Metronidazole versus placebo: cecal content lipids in high-fat-fed C57BL/6J mice

C57BL/6J mice drank metronidazole (1 g/L) or plain water from 6 weeks of age and were fed a 60%-fat diet from 7 to 11 weeks. Metronidazole kills anaerobic bacteria, which make up most of the cecal microbiota. Cecal contents were collected after a 2-hour fast, and lipids were measured by reversed-phase LC-MS in positive ion mode.

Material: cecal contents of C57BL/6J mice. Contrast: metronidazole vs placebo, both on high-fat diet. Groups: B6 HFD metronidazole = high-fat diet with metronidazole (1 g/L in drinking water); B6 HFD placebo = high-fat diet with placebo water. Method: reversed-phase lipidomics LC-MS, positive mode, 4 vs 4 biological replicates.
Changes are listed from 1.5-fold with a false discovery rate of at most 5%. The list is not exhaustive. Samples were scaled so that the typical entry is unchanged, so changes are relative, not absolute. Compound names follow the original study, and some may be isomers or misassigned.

Of 105 compounds tested, 15 were higher and 13 lower in “B6 HFD metronidazole” than in “B6 HFD placebo”.

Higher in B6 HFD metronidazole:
  SM 18:1;O2/20:0 | 12-fold, 4/4 agree
  LPC 14:0 | 9.2-fold, 4/4 agree
  Cer 18:1;O2/24:1 | 7.3-fold, 4/4 agree
  SM 18:1;O2/24:1 | 6.4-fold, 4/4 agree
  SM 18:1;O2/24:0 | 6.1-fold, 4/4 agree
  SM 18:1;O2/14:0 | 4.8-fold, 4/4 agree
  SM 18:1;O2/18:0 | 4.1-fold, 4/4 agree
  SM 18:1;O2/22:0 | 3.5-fold, 4/4 agree
  Cer 18:1;O2/24:0 | 3.5-fold, 4/4 agree
  Cer 18:1;O2/22:0 | 3.2-fold, 4/4 agree
  LPC 18:2 | 2.8-fold, 4/4 agree
  LPC 18:0 | 2.6-fold, 4/4 agree
  LPC 16:0 | 2.5-fold, 4/4 agree
  LPC 20:3 | 2.5-fold, 4/4 agree
  PE 40:6 | 2.2-fold, 4/4 agree

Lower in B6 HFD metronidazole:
  PS 34:0 | 3600-fold, 2/2 agree
  PS 36:1 | 21-fold, 4/4 agree
  TG 51:0 | 9.7-fold, 3/3 agree
  PC P-36:1 or PC O-36:2 | 6.7-fold, 4/4 agree
  PC 32:2 | 5.8-fold, 4/4 agree
  PC 36:0 | 3.8-fold, 4/4 agree
  PE 34:0 | 3.5-fold, 4/4 agree
  PE 34:2 | 2.5-fold, 4/4 agree
  PE 38:2 | 2.2-fold, 4/4 agree
  PC 34:3 | 2.1-fold, 4/4 agree
  PC 38:3 | 1.8-fold, 4/4 agree
  PC 32:1 | 1.7-fold, 4/4 agree

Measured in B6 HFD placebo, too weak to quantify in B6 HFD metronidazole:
  PS 36:0 | 4/4 replicates

Sphingomyelins and ceramides with chains from 14:0 to 24:1 make up most of the rises, together with several lysophosphatidylcholines. PS 34:0 and PS 36:1 drop sharply. Each group is small and probably shared housing, so group-level differences in microbiota may contribute.